## Transmembrane 9 superfamily member 1 (Tm9sf1) in Mus musculus

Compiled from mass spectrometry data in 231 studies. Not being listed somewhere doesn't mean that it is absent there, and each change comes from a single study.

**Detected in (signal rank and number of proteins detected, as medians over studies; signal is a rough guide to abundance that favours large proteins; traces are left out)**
- large intestine  no. 760 of 7300 (1 study)
- calvarial osteoblasts  no. 780 of 4800 (1 study)
- proximal colon  no. 960 of 5900 (1 study)
- intestinal epithelial cells  no. 1100 of 7300 (1 study)
- colon epithelial cells  no. 1200 of 5800 (4 studies, 700 to 1700)
- gonadal adipose tissue  no. 1400 of 6400 (1 study)
- MIN6 cells  no. 1400 of 5600 (2 studies, 990 to 1800)
- distal colon  no. 1400 of 6000 (1 study)
- colon epithelium (Mus musculus with Citrobacter rodentium)  no. 1500 of 6300 (1 study)
- subcutaneous white adipose tissue  no. 1500 of 6100 (1 study)
- Hepa 1-6 cells  no. 1800 of 7800 (1 study)
- ileum  no. 1700 of 6100 (1 study)
- mini-oocytes  no. 1800 of 6000 (1 study)
- small intestine epithelium  no. 1800 of 4900 (1 study)
- pancreatic islets  no. 2100 of 7200 (4 studies, 1900 to 3300)
- small intestine  no. 2000 of 6000 (2 studies, 1200 to 2800)
- sperm  no. 1800 of 4700 (2 studies, 600 to 2900)
- colon (Mus musculus with Citrobacter rodentium)  no. 1900 of 4700 (1 study)
- bone marrow inflammatory monocytes  no. 2300 of 6700 (1 study)
- cortical astrocytes  no. 2300 of 6500 (1 study)
- submandibular gland  no. 1800 of 3900 (1 study)
- Paneth cells (Mus musculus with Salmonella enterica)  no. 2000 of 4600 (1 study)
- sublingual gland  no. 1900 of 3900 (1 study)
- bEnd.3 cells  no. 2200 of 5300 (2 studies, 1400 to 3000)
- glomeruli  no. 3000 of 9700 (1 study)
- colon  no. 1900 of 3900 (7 studies, 1600 to 3400)
- Paneth cells  no. 2100 of 4600 (1 study)
- E0771 cells  no. 2500 of 6000 (1 study)
- NSC-34 cells  no. 2700 of 6300 (1 study)
- N9 microglia  no. 2700 of 6300 (1 study)
- fibroblasts  no. 3000 of 7900 (1 study)
- spinal cord macrophages  no. 3100 of 8400 (1 study)
- pancreas  no. 3000 of 7400 (2 studies, 2100 to 3800)
- C2C12 myotubes  no. 2500 of 5400 (2 studies, 2200 to 2800)
- alveolar type 2 cells  no. 2100 of 3700 (1 study)
- subcutaneous adipose tissue  no. 3200 of 8700 (1 study)
- embryonic fibroblasts  no. 2900 of 6900 (10 studies, middle half 2400 to 3500)
- intestine  no. 2800 of 6200 (2 studies, 2300 to 3200)
- visceral adipose tissue  no. 3300 of 8700 (1 study)
- gastric epithelial cells  no. 2400 of 4400 (1 study)
- brain  no. 3200 of 7900 (4 studies, 2800 to 6400)
- oocytes  no. 2200 of 3700 (3 studies, 2100 to 2300)
- full-grown oocytes  no. 2400 of 4200 (1 study)
- liver-recruited macrophages  no. 2500 of 4600 (1 study)
- kidney tubules  no. 2900 of 6100 (2 studies, 2800 to 2900)
- tenocytes  no. 2900 of 6200 (1 study)
- IMG microglial cells  no. 3300 of 7700 (2 studies, 3000 to 3500)
- brown adipose tissue  no. 3300 of 7900 (1 study)
- podocytes  no. 2800 of 5500 (2 studies, 1800 to 3700)
- C2C12 cells  no. 2900 of 6100 (2 studies, 2700 to 3200)
- pancreatic cancer organoids  no. 2700 of 5100 (1 study)
- cytotoxic T cells  no. 3100 of 6700 (4 studies, 2800 to 4400)
- pericytes  no. 2700 of 5000 (1 study)
- intestinal organoids  no. 2800 of 5300 (2 studies, 2700 to 2900)
- kidney glomerulus  no. 3600 of 8800 (1 study)
- primary myoblasts  no. 2500 of 4100 (1 study)
- thoracic aorta  no. 3400 of 7900 (1 study)
- activated CD4+ T cells  no. 2600 of 4400 (1 study)
- microglia  no. 3300 of 7000 (5 studies, 910 to 5200)
- mast cells  no. 3200 of 6600 (1 study)
- splenic red pulp macrophages  no. 3200 of 6400 (1 study)
- kidney  no. 3000 of 5900 (15 studies, middle half 2700 to 3100)
- cardiac outflow tract  no. 3100 of 6200 (1 study)
- mesangial cells  no. 2400 of 3500 (1 study)
- round spermatids  no. 3100 of 6100 (2 studies, 1400 to 4800)
- J774A.1 cells  no. 3100 of 5900 (1 study)
- CGR8 cells  no. 3100 of 6000 (1 study)
- liver  no. 3100 of 5700 (42 studies, middle half 2800 to 3400)
- glomerular endothelial cells  no. 2600 of 4000 (1 study)
- RAW264.7 cells  no. 3000 of 5500 (2 studies, 2800 to 3300)
- nucleus pulposus  no. 2700 of 4300 (1 study)
- CLU177 cells  no. 2700 of 4100 (1 study)
- hepatocytes  no. 3500 of 7100 (2 studies, 3000 to 4000)
- cancer-associated fibroblasts  no. 3100 of 5500 (1 study)
- hematopoietic progenitor cells  no. 3400 of 6600 (1 study)
- MutuDC cells  no. 3300 of 6400 (1 study)
- adipose tissue  no. 3400 of 6500 (1 study)
- brain endothelial cells  no. 3300 of 6400 (2 studies, 3200 to 3500)
- peritoneal macrophages  no. 3400 of 6800 (1 study)
- BV-2 cells  no. 3800 of 8100 (1 study)
- B16-F10 cells  no. 3600 of 7400 (1 study)
- lung  no. 3600 of 7400 (8 studies, middle half 2700 to 4100)
- jejunum  no. 3700 of 7600 (2 studies)
- stomach  no. 3700 of 7700 (3 studies, 1100 to 4300)
- dorsal root ganglion  no. 4000 of 8800 (2 studies, 3500 to 4600)
- bone marrow  no. 3800 of 7600 (2 studies, 1400 to 6100)
- Th2 cells  no. 3700 of 7200 (2 studies, 2700 to 4700)
- naive CD4+ T cells  no. 3000 of 4500 (1 study)
- cultured microglia  no. 3700 of 7000 (1 study)
- immortalized bone marrow-derived macrophages  no. 3500 of 6300 (1 study)
- epididymal white adipose tissue  no. 3400 of 5900 (2 studies, 2000 to 4900)
- hepatoma cells  no. 4200 of 8600 (1 study)
- testis  no. 3900 of 7200 (1 study)
- bone marrow-derived macrophages  no. 3600 of 6300 (5 studies, 2700 to 4000)
- cardiomyocytes  no. 3400 of 5500 (1 study)
- spleen  no. 4200 of 8200 (6 studies, 1500 to 4800)
- hippocampus  no. 3900 of 6800 (1 study)
- forebrain excitatory neurons  no. 3200 of 4700 (1 study)
- MH22a cells  no. 3800 of 6300 (1 study)
- cortex  no. 3900 of 6700 (1 study)
- NIH-3T3 cells  no. 4000 of 6800 (2 studies, 3500 to 4500)
- spinal cord stem cell cultures  no. 4300 of 7700 (1 study)
- lung adenocarcinoma cells  no. 3600 of 5500 (1 study)
- sciatic nerve  no. 4200 of 7100 (2 studies, 3400 to 4900)
- γδT17 cells  no. 3900 of 6100 (1 study)
- ovary  no. 4100 of 6900 (2 studies, 3800 to 4500)
- thymus  no. 4500 of 7900 (2 studies, 4200 to 4700)
- cortical neurons  no. 4100 of 6500 (2 studies, 4000 to 4200)
- embryonic stem cells  no. 4000 of 6000 (4 studies, 2600 to 5800)
- blood myeloid cells  no. 4000 of 6000 (1 study)
- CD8+ T cells  no. 4400 of 7100 (8 studies, middle half 4200 to 4700)
- muscle stem cells  no. 4300 of 6900 (1 study)
- paw skin  no. 4300 of 6900 (2 studies, 4200 to 4400)
- T cells  no. 4500 of 7400 (1 study)
- pancreatic cancer cells  no. 4500 of 7100 (1 study)
- hippocampal neurons  no. 4600 of 7300 (2 studies, 4100 to 5000)
- liver sinusoidal endothelial cells  no. 4300 of 6500 (1 study)
- gonadal white adipocytes  no. 4700 of 7600 (1 study)
- heart  no. 4400 of 6800 (2 studies, 4100 to 4800)
- retina  no. 4700 of 7500 (2 studies, 4600 to 4800)
- forebrain  no. 4700 of 7600 (1 study)
- CD4+ T cells  no. 4600 of 7100 (3 studies, 3800 to 4800)
- spermatocytes  no. 4700 of 7000 (1 study)
- spermatogonia  no. 4900 of 7300 (1 study)
- posterior presomitic mesoderm  no. 5100 of 7400 (1 study)
- primary neurons  no. 6300 of 9200 (1 study)

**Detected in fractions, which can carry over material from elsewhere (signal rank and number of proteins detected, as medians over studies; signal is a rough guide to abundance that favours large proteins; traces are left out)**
- COPI vesicles  no. 150 of 560 (1 study)
- intestine, integral membranes  no. 380 of 1900 (1 study)
- lung, extracellular vesicles  no. 660 of 2600 (1 study)
- small intestinal epithelial cells, membranes  no. 1400 of 6400 (1 study)
- bone marrow, membranes  no. 1600 of 8900 (1 study)

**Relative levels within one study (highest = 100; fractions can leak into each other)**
- kidney 100, liver 89, brain 48
- large intestine 100, stomach 66, subcutaneous white adipose tissue 62, lung 60, down to brain 28
- dorsal root ganglion 100, paw skin 64, dorsal spinal cord 57, sciatic nerve 33
- fractions of 4T1 cells: motile vesicles 100, 2800 g pellet 60, blebbisomes 34, large extracellular vesicles 17, down to small extracellular vesicles 16

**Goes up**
- LPS + IL-4 stimulation vs naive — primary B cells from mouse lymph nodes, activated in culture — 3.5× (n=3)
- LPS and IL-4 (24 h) vs naive — CD19+ B cells sorted from lymph nodes of adult C57BL/6 mice — 1.9× (n=3)
- anti-CD40 + IL-4 (40 h) vs naive — B cells purified from lymph nodes of adult C57BL/6 mice — 2.6× (n=3)
- anti-IgM (40 h) vs naive — B cells purified from lymph nodes of adult C57BL/6 mice — 2× (n=3)
- anti-IgM + anti-CD40 (40 h) vs naive — B cells purified from lymph nodes of adult C57BL/6 mice — 1.8× (n=3)
- anti-IgM + anti-CD40 + IL-4 (40 h) vs naive — B cells purified from lymph nodes of adult C57BL/6 mice — 1.9× (n=3)
- anti-IgM + IL-4 (40 h) vs naive — B cells purified from lymph nodes of adult C57BL/6 mice — 2.3× (n=3)
- CD3/CD28 activation for 48 h vs non-stimulated, empty vector — primary CD4+ T cells from mice transduced with an empty vector — 1.6× (n=4)
- CYLD-deficient vs wild-type, day 3 of reprogramming — mouse embryonic fibroblasts and early iPSC colonies during reprogramming with Yamanaka factors — 1.9× (n=3)
- CYLD-deficient vs wild-type, day 4 of reprogramming — mouse embryonic fibroblasts and early iPSC colonies during reprogramming with Yamanaka factors — 1.7× (n=3)
- 2i + LIF medium vs serum + LIF medium — 46C mouse embryonic stem cells — 1.6× (n=2)
- day 4 neutrophils vs day 0 progenitors, control cells — neutrophils differentiated from mouse Hoxb8 cells for 4 days vs mouse Hoxb8 cell-derived progenitors, before differentiation — 2.3× (n=3)
- DEN-induced tumor vs saline-treated liver — mitochondria isolated from liver of adult C3H/HeJ mice — 2.1× (n=8)
- DEN-induced tumor vs nontumor tissue of DEN-treated mice — mitochondria isolated from liver of adult C3H/HeJ mice — 2.1× (n=9)
- HPRT1 DsiRNA lipid nanoparticles vs no lipid nanoparticles, wild type — liver of mice — 1.8× (n=3)
- hepatocyte-specific Atg7 knockout vs control — cytoplasmic fraction of livers from 3-month-old C57BL/6 mice — 2.6×
- day 21 vs day 7 of osteogenic differentiation — matrix vesicles isolated from extracellular matrix of MC3T3-E1 mouse osteoblast cultures — 1.4× (n=3)
- APP NL-G-F knock-in vs wild type, 6 months old — CD11b-positive microglia isolated from cerebrum of mice — 2× (n=3)
- APP NL-G-F knock-in vs wild type, 12 months old — CD11b-positive microglia isolated from cerebrum of mice — 2.1× (n=3)
- 4F mini-oocytes (day 21) vs in vivo fully grown oocytes — oocyte-like cells (mini-oocytes) induced in culture from mouse embryonic stem cells vs fully grown oocytes collected from ovaries of mice — 2.4× (n=3)
- 8F mini-oocytes (day 21) vs in vivo fully grown oocytes — oocyte-like cells (mini-oocytes) induced in culture from mouse embryonic stem cells vs fully grown oocytes collected from ovaries of mice — 2.6× (n=3)
- IL-4 (48 h) vs untreated — mouse RAW264.7 macrophage cell line — 3.5× (n=3, technical repeats)
- zygotene vs leptotene spermatocytes — sorted male germ cells from mouse testis — 1.8× (n=3)
- hypoxia vs normoxia, wild type — murine T cells — 1.7× (n=4)

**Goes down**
- MYCi361 vs untreated, both activated — primary B cells from mouse lymph nodes — 5.6× (n=3)
- TLR9 ligand added vs none, in wild-type B cells stimulated with anti-IgM and anti-CD40 — splenic CD23+ B cells from mice, purified and stimulated in vitro — 1.8× (n=4)
- TLR9 ligand added vs none, in Rock1 knockout B cells stimulated with anti-IgM and anti-CD40 — splenic CD23+ B cells from mice, purified and stimulated in vitro — 1.5× (n=4)
- Acly shRNA knockdown vs control — mouse C3H10T1/2 cells — 1.6× (n=3)
- 48 h of epiblast-like cell induction vs untreated — mouse embryonic stem cells (E14TG2a) differentiated towards epiblast-like cells — 1.6× (n=4)
- epiblast-like stem cells (72 h) vs 2iL ground state — mouse E14Tg2a embryonic stem cells — quantified only in 2iL ground state (n=3)
- 2iL to serum/LIF for 1 day vs 2iL — mouse E14Tg2a embryonic stem cells — 2.3× (n=3)
- long-acting glucagon analogue vs vehicle, chow diet — liver of mice — quantified only in chow vehicle (n=4)
- low arginine vs normal arginine medium, both with DMSO — mouse MBEC4 brain microvascular endothelial cells — 1.6× (n=3)
- low arginine vs normal arginine medium, both with GCN2iB — mouse MBEC4 brain microvascular endothelial cells — 1.9× (n=3)
- postnatal day 15 vs day 10 — oocytes isolated from mouse ovaries — 2.2× (n=6)

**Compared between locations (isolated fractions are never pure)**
- MoVes vs small EVs — extracellular vesicles from mouse 4T1 breast cancer cells — 6.9× higher (n=3)
- MoVes vs large EVs — extracellular vesicles from mouse 4T1 breast cancer cells — 5× higher (n=3)
- dorsal spinal cord vs dorsal root ganglia — Mus musculus — 1.7× lower (n=6)
- kidney vs brain — Mus musculus — 2.1× higher (n=2)
- kidney vs brain — Mus musculus — 1.3× higher (n=2)
- liver vs brain — Mus musculus — 1.9× higher (n=2)
- nucleus vs whole cell input — mouse neural stem cells — 1.6× lower (n=4)
- podocytes vs endothelial cells — Mus musculus — 1.9× higher (n=5)